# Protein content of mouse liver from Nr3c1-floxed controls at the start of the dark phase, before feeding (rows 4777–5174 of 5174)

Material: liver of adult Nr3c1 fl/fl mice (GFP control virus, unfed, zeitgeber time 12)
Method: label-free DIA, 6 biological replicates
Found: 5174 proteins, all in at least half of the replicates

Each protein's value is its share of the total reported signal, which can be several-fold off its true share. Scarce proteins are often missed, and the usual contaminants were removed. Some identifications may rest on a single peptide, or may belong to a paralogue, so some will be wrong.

gene name	share (ppm)
Fbxl15	3.6
Akap13	3.6
Ppcdc	3.6
Notch2	3.6
Shank3	3.6
Basp1	3.6
Nfx1	3.5
Ilkap	3.5
Nudcd3	3.5
Cog8	3.5
Mlx	3.5
Phax	3.5
Rbbp5	3.5
Fpgs	3.5
Irf5	3.5
Hmgcr	3.5
Mkln1	3.5
Rbfox2	3.5
Atp6ap1	3.5
Lad1	3.5
Gbp2	3.5
Fhod1	3.5
Plod3	3.5
Rps6kb2	3.5
Celf2	3.5
Krr1	3.5
Oxct1	3.4
Endod1	3.4
Ttf1	3.4
Clock	3.4
Ascc1	3.4
Apof	3.4
Chl1	3.4
H2-T23	3.4
Cox7b	3.4
Map3k4	3.4
Tsc2	3.4
Urb1	3.4
Kdelr2	3.4
Zc3h4	3.4
Ap5z1	3.4
Kif2a	3.4
Rnf149	3.4
Chlsn	3.4
Pik3c2a	3.3
Grtp1	3.3
Uri1	3.3
Clcn2	3.3
Dusp12	3.3
Rrp9	3.3
Tmem209	3.3
Mapt	3.3
Aff4	3.3
Nrbp1	3.3
Pih1d1	3.3
St3gal1	3.3
Coch	3.3
Etv6	3.3
Ankrd27	3.3
Wdr44	3.2
Epx	3.2
Nfkb1	3.2
Polr2g	3.2
Myef2	3.2
Dhrs13	3.2
Rngtt	3.2
Hspa12a	3.2
Tbce	3.2
Polrmt	3.2
Magi3	3.2
Ddx51	3.2
Cln8	3.2
Pde8a	3.2
Larp7	3.2
Pde3b	3.2
Capn7	3.1
Htt	3.1
Sp1	3.1
Rfc5	3.1
Dcun1d2	3.1
Proser2	3.1
Tarbp2	3.1
Cybb	3.1
Pom121	3.1
Mpv17l2	3.1
Dpep1	3.1
Inppl1	3.1
Nsa2	3
Peak1	3
Fbh1	3
Gtf3c5	3
Dnajc8	3
Med25	3
Plcb1	3
Ttc9c	3
Thumpd3	3
Nvl	2.9
Bltp3b	2.9
Wdr73	2.9
Abca1	2.9
Cadm3	2.9
Cybc1	2.9
Mre11	2.9
Cldn12	2.9
Rab3a	2.9
Ints5	2.9
Hook1	2.9
Shroom2	2.9
Atpsckmt	2.9
Ints1	2.9
Rad21	2.9
Dcaf5	2.8
Hemk2	2.8
Cd151	2.8
Homer2	2.8
Ralgapa2	2.8
Mepce	2.8
Steep1	2.8
Avl9	2.8
Aftph	2.8
Taok1	2.8
Dnmt1	2.8
Brat1	2.8
Arhgef18	2.8
Tango6	2.8
Stk38l	2.8
Spats2	2.8
Plekha7	2.8
Abi3	2.8
Stag1	2.8
Adam9	2.7
Ppp1r12c	2.7
Ddx47	2.7
Fastkd5	2.7
Gabpa	2.7
Msr1	2.7
Hs2st1	2.7
Utp3	2.7
Znf512	2.7
Tmem176b	2.7
Map3k7	2.7
Stap2	2.7
Gkap1	2.7
Lyar	2.7
Ndc1	2.7
Ganc	2.6
Cdkn2c	2.6
Rabep2	2.6
Dock9	2.6
Tmem62	2.6
Ints4	2.6
D17h6s53e	2.6
Mtmr9	2.6
Ipo11	2.6
Ctps1	2.6
Rnf31	2.6
Rcbtb2	2.6
Noc2l	2.6
Sik3	2.6
Bloc1s6	2.6
Gltp	2.6
Nabp2	2.6
Qrich1	2.6
Nr2f2	2.5
Trmt1l	2.5
Spg11	2.5
Fgd6	2.5
Dbn1	2.5
Ints12	2.5
Sdf4	2.5
Timm10b	2.5
Taf6	2.5
P2rx4	2.5
Pacs1	2.5
Dtnbp1	2.5
Foxk1	2.5
Morf4l1	2.4
Pdzd8	2.4
Trim26	2.4
Homer3	2.4
Mtfmt	2.4
Raet1d	2.4
Rrp1b	2.4
Mark3	2.4
Arid1a	2.4
Hbp1	2.4
Stx17	2.4
Nsd2	2.4
Lemd3	2.4
Gtf3c1	2.4
Tex10	2.4
Ints10	2.4
Cpeb4	2.4
Zc3h13	2.4
Sptb	2.4
Elmo1	2.3
Rfc3	2.3
Tep1	2.3
Crebbp	2.3
Pros1	2.3
Slc22a4	2.3
Trim65	2.3
Fig4	2.3
Plekhg3	2.3
Lpcat2	2.3
Anks4b	2.3
Camsap3	2.3
Cdc16	2.3
Ifit2	2.3
Ptcd1	2.3
Dus2	2.3
Akap12	2.3
Golga7	2.2
Utp15	2.2
Plxnb1	2.2
Mtmr14	2.2
Iws1	2.2
Tsc1	2.2
Bfar	2.2
Cnksr2	2.2
Rbm28	2.2
C1qa	2.2
Klb	2.2
Cetn2	2.1
Agap3	2.1
Trex1	2.1
Ehmt1	2.1
Mettl16	2.1
Mpeg1	2.1
Smg5	2.1
Hspa12b	2.1
Taf8	2.1
R3hdm4	2.1
Rbm5	2.1
Chd2	2.1
Las1l	2.1
Stmn1	2.1
Slc38a10	2.1
Rpp38	2.1
Dnajc28	2.1
Hamp2/Hamp	2.1
Sdhaf2	2
Dapk2	2
Rrp7a	2
Caap1	2
Eed	2
Pip4k2a	2
Clcn7	2
Setd1b	2
Gxylt1	2
Galnt1	2
Fgf1	1.9
Ptp4a1	1.9
Bod1l	1.9
Myo19	1.9
Itga6	1.9
Mta1	1.9
Rictor	1.9
Nup188	1.9
Slc22a5	1.9
Slc2a1	1.9
Dhx32	1.9
Pi4kb	1.9
Rpia	1.8
Stk3	1.8
Sbno1	1.8
Lrrc41	1.8
Ttc33	1.8
Spta1	1.8
Pja1	1.8
Dnaaf5	1.8
Adcy9	1.8
Rnaseh2a	1.8
Rnf170	1.8
Nbr1	1.8
Golt1b	1.8
Ppan	1.7
C2	1.7
Usp30	1.7
Mrpl33	1.7
Nab1	1.7
Sun1	1.7
Ric1	1.7
Cdk13	1.7
Mustn1	1.7
Ttc7a	1.7
Wipi1	1.6
Ahr	1.6
Setd2	1.6
Rrp1	1.6
Vcam1	1.6
Dap	1.6
Postn	1.6
Ctrb1	1.6
P01786	1.6
Nrde2	1.6
Tgoln1/Tgoln2	1.6
Lpl	1.6
Tmem63a	1.6
Rcn3	1.6
Wdfy3	1.6
Klhdc10	1.5
Vma12	1.5
Dhx8	1.5
Slc12a4	1.5
Carmil1	1.5
Serf2	1.5
Dab2ip	1.5
Arhgap45	1.5
Stx2	1.5
Slc17a5	1.4
Evl	1.4
Ppp4r3b	1.4
Bcat2	1.4
Pgm5	1.4
Pik3cd	1.4
Palm	1.4
Tacc2	1.4
Slc25a47	1.4
Polg	1.4
Cox19	1.4
Cmtr2	1.4
Gpr39	1.3
Ctdspl2	1.3
Polg2	1.3
Fgfr1op2	1.3
Rbm19	1.3
Rsrc1	1.3
Adipoq	1.3
Notch1	1.3
Llph	1.3
Glmn	1.3
Tmf1	1.2
Tmem176a	1.2
Q80X32	1.2
Folr2	1.2
Pold1	1.2
Plek	1.2
Pgcka1	1.2
Mtmr2	1.2
Tlk1	1.1
Prpf39	1.1
Pwp2	1.1
Smarcal1	1.1
Tax1bp1	1.1
Man1b1	1.1
Coil	1
Wdr3	1
Ern1	1
Dpf2	1
Prrc2b	1
Hmgn2	1
Nedd1	0.99
Ecd	0.98
Gpx7	0.97
Ipo8	0.96
Cebpz	0.96
Gemin5	0.94
Bcl6	0.94
Bap1	0.93
Srfbp1	0.92
Polr1d	0.89
Mcrip1	0.89
Utp25	0.87
Heatr6	0.85
Mcm7	0.85
St3gal3	0.84
Suz12	0.83
Virma	0.82
Nenf	0.81
Zfyve26	0.79
Ifi27l2b	0.76
Terf2	0.72
Trim47	0.71
Nde1	0.71
Anxa13	0.68
Ccm2	0.68
Angel2	0.67
Entpd2	0.63
Pls1	0.62
Cnnm3	0.62
Knop1	0.58
Zyg11b	0.57
Nol3	0.53
F13b	0.48
Rbmx2	0.47
Rbm43	0.4
Sfr1	0.4
Zfpm1	0.37
Znf276	0.36
Fam241a	0.35
Sos1	0.35
Atad5	0.33
Polr1g	0.32
Lama2	0.31
Phf10	0.28
Smad4	0.26
Narf	0.14